Proteome of longissimus lumborum muscle from finishing pigs on a control diet (rows 1–392 of 785)

Samples came from the centre of the longissimus lumborum, a loin muscle, of finishing pigs slaughtered at about 100 kg that had been fed a conventional cereal and soybean meal control diet. They served as the reference group in a feeding trial that tested the microalga Chlorella vulgaris, with or without cell-wall-degrading carbohydrate-active enzymes, as an alternative feed ingredient. Proteins were extracted from whole muscle tissue and quantified by label-free mass spectrometry.

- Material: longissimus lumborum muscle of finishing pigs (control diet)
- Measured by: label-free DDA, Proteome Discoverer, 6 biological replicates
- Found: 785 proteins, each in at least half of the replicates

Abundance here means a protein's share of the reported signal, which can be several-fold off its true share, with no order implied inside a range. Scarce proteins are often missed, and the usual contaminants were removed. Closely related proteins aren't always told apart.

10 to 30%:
gene	protein_name
MYL1	Uncharacterized protein
MYLPF	Myosin light chain, phosphorylatable, fast skeletal muscle

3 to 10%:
gene_name	name
CKM	Creatine kinase M-type
TNNC2	Troponin C, skeletal muscle
TPM1	Tropomyosin alpha-1 chain
TPM2	Uncharacterized protein

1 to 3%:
gene	name
AK1	Adenylate kinase isoenzyme 1
ALDOA	Fructose-bisphosphate aldolase
ENO3	Beta-enolase
GAPDH	Glyceraldehyde-3-phosphate dehydrogenase
LDB3	LIM domain binding 3
LDHA	L-lactate dehydrogenase
MYL2	MYL2
MYL3	Uncharacterized protein
PKM	Multifunctional fusion protein
TNNT3	Troponin T, fast skeletal muscle
TPI1	Triosephosphate isomerase

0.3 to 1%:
gene	protein_name
ACTN3	Actinin alpha 3 (gene/pseudogene)
AHNAK	Uncharacterized protein
ALB	Serum albumin
ATP2A1	Calcium-transporting ATPase
BIN1	Bridging integrator 1
CA3	Carbonic anhydrase 3
CASQ1	Calsequestrin
CMYA5	Cardiomyopathy associated 5
HBB	Hemoglobin subunit beta
MB	Myoglobin
MYBPC2	Myosin binding protein C, fast type
MYH1	Myosin-1
MYH7	Myosin-7
NEB	Nebulin
PGAM2	Phosphoglycerate mutase
PGM1	Phosphoglucomutase 1
PYGM	Alpha-1,4 glucan phosphorylase
SOD1	Superoxide dismutase [Cu-Zn]
TNNC1	Troponin C, slow skeletal and cardiac muscles
TNNI2	Troponin I
UBC	Polyubiquitin-C

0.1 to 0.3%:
symbol	description
ACTN2	Alpha-actinin-2 isoform 1
AGL	Amylo-alpha-1, 6-glucosidase, 4-alpha-glucanotransferase
ALDOC	Fructose-bisphosphate aldolase
APOA1	Apolipoprotein A-I
DBI	Acyl-CoA-binding protein
DES	Desmin
GPD1	Glycerol-3-phosphate dehydrogenase
GPI	Glucose-6-phosphate isomerase
HBA	Hemoglobin subunit alpha
HSPE1	Uncharacterized protein
MAP4	Microtubule-associated protein
MYL6B	Myosin light polypeptide 6
MYOM1	Myomesin 1
MYOM2	Uncharacterized protein
MYOZ1	Myozenin-1
ORM1	Alpha-1-acid glycoprotein
PDCD5	Programmed cell death 5
PDLIM3	PDZ and LIM domain protein 3
PDLIM5	PDZ and LIM domain 5
PDLIM7	PDZ and LIM domain 7
PEBP1	Uncharacterized protein
PFKM	ATP-dependent 6-phosphofructokinase
PGK1	Phosphoglycerate kinase
PPP1R1A	Protein phosphatase 1 regulatory inhibitor subunit 1A
PPP1R3A	Protein phosphatase 1 regulatory subunit 3A
PVALB	Parvalbumin
SMPX	Small muscular protein
STPG4	Calmodulin-2 isoform 1
SYNPO2	Synaptopodin 2
TPM4	Tropomyosin alpha-4 chain

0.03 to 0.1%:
symbol	protein_name
A0A287A1M4	Uncharacterized protein
AHSG	Alpha-2-HS-glycoprotein
AKAP12	A-kinase anchoring protein 12
ATP5F1B	ATP synthase subunit beta
ATP5PF	ATP synthase-coupling factor 6, mitochondrial
BAG3	BCL2 associated athanogene 3
CALD1	Caldesmon 1
CALU	Calumenin
CAST	Calpastatin
CDH13	Uncharacterized protein
CHMP4B	Charged multivesicular body protein 4B
CKMT2	Creatine kinase S-type, mitochondrial
COL1A1	Collagen type I alpha 1 chain
COX5A	Cytochrome c oxidase subunit 5A
CRK	CRK proto-oncogene, adaptor protein
DAG1	Dystroglycan
EEF1A2	Elongation factor 1-alpha
EEF1B	Elongation factor 1-beta
ENO1	Enolase 1
FABP3	Fatty acid-binding protein, heart
FBP2	FBPase domain-containing protein
FKBP1A	Peptidylprolyl isomerase
FKBP3	Peptidylprolyl isomerase
FLNC	Filamin C
GLRX	Glutaredoxin-1
GYG1	Glycogenin 1
HDGF	Heparin binding growth factor
HRC	Histidine rich calcium binding protein
HSPA8	Uncharacterized protein
JSRP1	Junctional sarcoplasmic reticulum protein 1
LOC100524873	Cytochrome b-c1 complex subunit 6
LOC100622780	Thymopoietin
LUM	Lumican
MAPT	Microtubule-associated protein
MARCKS	Myristoylated alanine rich protein kinase C substrate
MYH4	Myosin-2
MYOT	Myotilin
MYOZ3	Myozenin 3
NDUFS6	NADH dehydrogenase [ubiquinone] iron-sulfur protein 6, mitochondrial
NDUFV3	Uncharacterized protein
PARK7	DJ-1 protein
PBXIP1	PBX homeobox interacting protein 1
PDAP1	PDGFA associated protein 1
PFDN2	Prefoldin subunit 2
PFDN6	Prefoldin subunit 6
PLEC	Plectin
PPP1R2	Uncharacterized protein
PPP3R1	Uncharacterized protein
RAD23B	RAD23 homolog B, nucleotide excision repair protein
RPLP2	60S acidic ribosomal protein P2
SH3BGR	Uncharacterized protein
STBD1	CBM20 domain-containing protein
STIP1	Stress induced phosphoprotein 1
SYNPO	Synaptopodin
TF	Serotransferrin
TMOD4	Tropomodulin 4
TNNI1	Troponin I
TTR	Transthyretin
UBE2L3	UBIQUITIN_CONJUGAT_2 domain-containing protein
VIM	Vimentin

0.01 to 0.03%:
gene	protein_name
A0A286ZIE2	Uncharacterized protein
A0A287B262	HMA domain-containing protein
ACO2	Aconitate hydratase, mitochondrial
ACTG1	Actin gamma 1
ACYP2	Acylphosphatase-2
AHNAK2	PDZ domain-containing protein
AMPD1	AMP deaminase
ANP32A	Acidic leucine-rich nuclear phosphoprotein 32 family member A
ARPP19	cAMP-regulated phosphoprotein 19
ATP5F1A	ATP synthase subunit alpha
ATP5F1D	ATP synthase subunit delta, mitochondrial
ATP5IF1	ATPase inhibitor, mitochondrial
ATP5PD	ATP synthase subunit d, mitochondrial
C1QBP	Complement C1q binding protein
CARHSP1	Calcium regulated heat stable protein 1
CAV1	Caveolin-1
CCDC124	Coiled-coil domain containing 124
CDV3	CDV3 homolog
CHCHD2	Coiled-coil-helix-coiled-coil-helix domain-containing protein 2
CLIP1	CAP-Gly domain containing linker protein 1
CLTB	Clathrin light chain
COX6B	Cytochrome c oxidase subunit
DMD	Dystrophin
EEF1D	Eukaryotic translation elongation factor 1 delta
EIF1	Eukaryotic translation initiation factor 1
EIF3J	Eukaryotic translation initiation factor 3 subunit J
EIF4B	Eukaryotic translation initiation factor 4B
EIF5A	Eukaryotic translation initiation factor 5A
ENSA	Alpha-endosulfine
FHL1	Four and a half LIM domains 1
FUBP1	Far upstream element binding protein 1
GLO1	Lactoylglutathione lyase
GOT1	Aspartate aminotransferase, cytoplasmic
GOT2	Aspartate aminotransferase, mitochondrial
GRHPR	Glyoxylate and hydroxypyruvate reductase
GSTP1	Glutathione S-transferase P
H1-3	Histone H2B
H2AC20	Histone H2A
HINT1	Histidine triad nucleotide binding protein 1
HMGB1	High mobility group protein B1
HP	Haptoglobin
HRG	Uncharacterized protein
HSP90AA1	Heat shock protein HSP 90-alpha
HSPA5	Endoplasmic reticulum chaperone BiP
HSPB1	Heat shock protein beta-1
HSPB6	Heat shock protein family B (small) member 6
IGFN1	Uncharacterized protein
JPH2	Uncharacterized protein
JPT1	Jupiter microtubule associated homolog 1
KLHL41	Kelch like family member 41
LAMC1	Uncharacterized protein
LGALS1	Galectin
MDH1	Malate dehydrogenase
MDH2	Malate dehydrogenase
MLIP	Muscular LMNA interacting protein
MRPS36	Mitochondrial ribosomal protein S36
MYBPH	Myosin-binding protein H
MYLK2	Myosin light chain kinase 2
MYPN	Myopalladin
NES	Nestin
NEXN	Nexilin F-actin binding protein
NSFL1C	NSFL1 cofactor
NUCB1	Nucleobindin 1
PDIA3	Protein disulfide-isomerase
PFDN4	Prefoldin subunit 4
PPIA	Peptidyl-prolyl cis-trans isomerase A
PRKCSH	Glucosidase 2 subunit beta isoform 2
PROB1	Proline-rich basic protein 1
PSMD9	PDZ domain-containing protein
PTMA	Prothymosin alpha
RCN2	Reticulocalbin 2
RDX	Radixin
RPS21	Small ribosomal subunit protein eS21
RPS28	Small ribosomal subunit protein eS28
RYR1	Ryanodine receptor 1
SERBP1	SERPINE1 mRNA binding protein 1
SLC25A4	Solute carrier family 25 member 4
SMTNL2	Smoothelin like 2
SOD2	Superoxide dismutase
SRL	Sarcalumenin
STMN1	Stathmin
SUMO2	Small ubiquitin-related modifier
SVIL	Supervillin
SYNPO2L	Synaptopodin 2 like
SZRD1	SUZ RNA binding domain containing 1
TBCA	Tubulin-specific chaperone A
TCAP	Uncharacterized protein
TNNT1	Troponin T, slow skeletal muscle
TPD52	Uncharacterized protein
TPD52L2	TPD52 like 2
TPM3	Tropomyosin alpha-3 chain
TPPP3	Tubulin polymerization promoting protein family member 3
TPT1	Translationally-controlled tumor protein
TRIM72	Tripartite motif containing 72
TUBB	Tubulin beta chain
TXN	Thioredoxin
UBE2N	Ubiquitin conjugating enzyme E2 N like (gene/pseudogene)
VAMP3	V-SNARE coiled-coil homology domain-containing protein
VAPA	VAMP associated protein A
YWHAG	Tyrosine 3-monooxygenase/tryptophan 5-monooxygenase activation protein gamma

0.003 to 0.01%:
gene	protein
A0A075B7I6	Ig-like domain-containing protein
A0A286ZXI4	Ig-like domain-containing protein
A0A287A4Y3	Ig-like domain-containing protein
A0A287ATT2	Ig-like domain-containing protein
A0A287BAB3	Ig-like domain-containing protein
A0A5G2QXT5	Ig-like domain-containing protein
AAMDC	Uncharacterized protein
ACAT1	Acetyl-CoA acetyltransferase 1
ACTN1	Uncharacterized protein
ADSS1	Adenylosuccinate synthetase isozyme 1
AKR1B1	Aldo-keto reductase family 1 member B1
ALDH2	Aldehyde dehydrogenase, mitochondrial
ANXA2	Annexin A2
ANXA6	Annexin
ANXA7	Annexin
APOBEC2	Apolipoprotein B mRNA editing enzyme catalytic subunit 2
ASPH	Aspartate beta-hydroxylase
ASRGL1	Asparaginase and isoaspartyl peptidase 1
ATP1A3	Sodium/potassium-transporting ATPase subunit alpha
ATP2A2	Sarcoplasmic/endoplasmic reticulum calcium ATPase 2
ATP5F1C	ATP synthase subunit gamma
ATP5ME	ATP synthase F(0) complex subunit e, mitochondrial
BCAP31	B cell receptor associated protein 31
BSG	Ig-like domain-containing protein
BTF3L4	Transcription factor BTF3
C11orf1	Chromosome 11 open reading frame 1
CACNA2D1	Calcium voltage-gated channel auxiliary subunit alpha2delta 1
CACNB1	Calcium voltage-gated channel auxiliary subunit beta 1
CACNG1	Voltage-dependent calcium channel gamma-1 subunit
CALR	Calreticulin
CAMK2D	Calcium/calmodulin-dependent protein kinase type II subunit delta
CAPRIN1	Cell cycle associated protein 1
CAPZA2	F-actin-capping protein subunit alpha-2
CAPZB	F-actin-capping protein subunit beta
CARNS1	Carnosine synthase 1
CAVIN1	Caveolae associated protein 1
CAVIN4	Caveolae-associated protein 4
CCDC43	Coiled-coil domain containing 43
CDKN1B	Cyclin-dependent kinase inhibitor 1B
CFL2	Cofilin-2
CHCHD3	MICOS complex subunit
CHMP4A	Charged multivesicular body protein 4A
CLTA	Clathrin light chain
CLU	Clusterin
CNBP	CCHC-type zinc finger nucleic acid binding protein
CNPY2	Saposin B-type domain-containing protein
COL1A2	Fibrillar collagen NC1 domain-containing protein
COX17	Cytochrome c oxidase copper chaperone
COX4I1	Cytochrome c oxidase subunit 4 isoform 1, mitochondrial
COX5B	Cytochrome c oxidase subunit 5B, mitochondrial
CRYAB	Alpha-crystallin B chain
CS	Citrate synthase, mitochondrial
CSRP3	Uncharacterized protein
CTTN	Cortactin
CUTA	CutA divalent cation tolerance homolog
DCN	Decorin
DCTN2	Dynactin subunit 2
DLAT	Acetyltransferase component of pyruvate dehydrogenase complex
DNAJB2	DnaJ heat shock protein family (Hsp40) member B2
DNAJB4	DnaJ heat shock protein family (Hsp40) member B4
DTNA	Dystrobrevin
EDF1	Endothelial differentiation related factor 1
EEA1	Early endosome antigen 1
EEF2	Eukaryotic translation elongation factor 2
EHBP1L1	EH domain binding protein 1 like 1
EHD2	EH domain containing 2
EIF4EBP1	Uncharacterized protein
EIF4H	RRM domain-containing protein
EMD	LEM domain-containing protein
EML1	EMAP like 1
ERP29	Endoplasmic reticulum resident protein 29
FH	Fumarate hydratase, mitochondrial
FHL3	Four and a half LIM domains 3
FUS	FUS RNA binding protein
FXR1	FMR1 autosomal homolog 1
GYS1	Glycogen [starch] synthase
HMGA1	High mobility group AT-hook 1
HNRNPAB	Uncharacterized protein
HNRNPK	Heterogeneous nuclear ribonucleoprotein K isoform X1
HSPA1B	Heat shock 70 kDa protein 1B
HSPA9	Heat shock protein family A (Hsp70) member 9
HSPD1	Uncharacterized protein
IDH2	Isocitrate dehydrogenase [NADP], mitochondrial
IGFBP7	Uncharacterized protein
JPH1	Junctophilin
JPT2	Uncharacterized protein
KHSRP	KH-type splicing regulatory protein
KTN1	Kinectin 1
LAMB1	Laminin subunit beta 1
LDHB	L-lactate dehydrogenase B chain
LIMCH1	LIM and calponin homology domains 1
LMNA	Lamin isoform A
LOC106504547	SERPIN domain-containing protein
LOC110255782	Uncharacterized protein
LZIC	Leucine zipper and CTNNBIP1 domain containing
MACROD1	O-acetyl-ADP-ribose deacetylase MACROD1 isoform X1
MAVS	Mitochondrial antiviral signaling protein
MRPL12	Mitochondrial ribosomal protein L12
MSRB3	Peptide-methionine (R)-S-oxide reductase
MT-CO2	Cytochrome c oxidase subunit 2
MTDH	Metadherin
MYL12A	Myosin light chain 12A
MYL4	Myosin light chain 4
MYOZ2	Calsarcin 1
NACA	NAC-A/B domain-containing protein
NAP1L4	Nucleosome assembly protein 1-like 4
NDUFS4	NADH:ubiquinone oxidoreductase subunit S4
NDUFS8	NADH:ubiquinone oxidoreductase core subunit S8
NDUFV2	Uncharacterized protein
NENF	Neudesin neurotrophic factor
NOL3	Nucleolar protein 3
NPM1	Nucleophosmin
P4HB	Protein disulfide-isomerase
PACSIN3	Protein kinase C and casein kinase substrate in neurons 3
PALMD	Palmdelphin
PCBP1	Poly(rC) binding protein 1
PCMT1	Protein-L-isoaspartate(D-aspartate) O-methyltransferase
PCNP	PEST proteolytic signal containing nuclear protein
PFDN1	Prefoldin subunit 1
PHPT1	14 kDa phosphohistidine phosphatase
PIN1	Peptidyl-prolyl cis-trans isomerase
PNPO	Pyridoxamine 5'-phosphate oxidase
PPP1R12A	Protein phosphatase 1 regulatory subunit
PRDX1	Peroxiredoxin-1
PRDX2	Peroxiredoxin-2
PRDX3	Thioredoxin domain-containing protein
PRDX6	Peroxiredoxin-6
PRR33	Proline rich 33
PSAP	Prosaposin
PYM1	PYM homolog 1, exon junction complex associated factor
RAD23A	RAD23 homolog A, nucleotide excision repair protein
RAN	GTP-binding nuclear protein Ran
RCN1	Reticulocalbin-1
RIDA	2-iminobutanoate/2-iminopropanoate deaminase
RPLP1	60S acidic ribosomal protein P1
RPS12	Small ribosomal subunit protein eS12
RRBP1	Ribosome binding protein 1
RTN2	Reticulon
SARNP	SAP domain containing ribonucleoprotein
SDHB	Succinate dehydrogenase [ubiquinone] iron-sulfur subunit, mitochondrial
SH3BGRL3	SH3 domain binding glutamate rich protein like 3
SLC9A3R1	Na(+)/H(+) exchange regulatory cofactor NHE-RF
SNCG	Gamma-synuclein
ST13	ST13 Hsp70 interacting protein
STX12	t-SNARE coiled-coil homology domain-containing protein
STX7	Syntaxin 7
TACC2	Uncharacterized protein
TAGLN2	Transgelin
TIMM8A	Mitochondrial import inner membrane translocase subunit Tim8 A isoform 1
TMEM109	Transmembrane protein 109
TUBA4A	Tubulin alpha chain
TXNDC12	Thioredoxin domain containing 12
UBAP2	Ubiquitin associated protein 2
UBAP2L	Ubiquitin associated protein 2 like
UCHL3	Ubiquitin carboxyl-terminal hydrolase
UFM1	Ubiquitin-fold modifier 1
UQCRC1	Ubiquinol-cytochrome c reductase core protein 1
VCL	Vinculin
VCP	Transitional endoplasmic reticulum ATPase
VDAC1	Non-selective voltage-gated ion channel VDAC1
VDAC2	Non-selective voltage-gated ion channel VDAC2
YWHAZ	14-3-3 protein zeta/delta

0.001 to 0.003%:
gene_or_accession	protein
A0A287AG00	Uncharacterized protein
STIM1	Stromal interaction molecule 1

Myosin light chains, tropomyosins and fast-type troponins lead the list, followed by creatine kinase and glycolytic enzymes such as beta-enolase, GAPDH, aldolase and lactate dehydrogenase. This fits the largely fast, glycolytic fibre make-up of the pig loin, although slow isoforms such as MYL3, MYL2, TNNC1 and MYH7 are also detected. Serum albumin, haemoglobin beta, apolipoprotein A-I and alpha-1-acid glycoprotein come from blood retained in the tissue.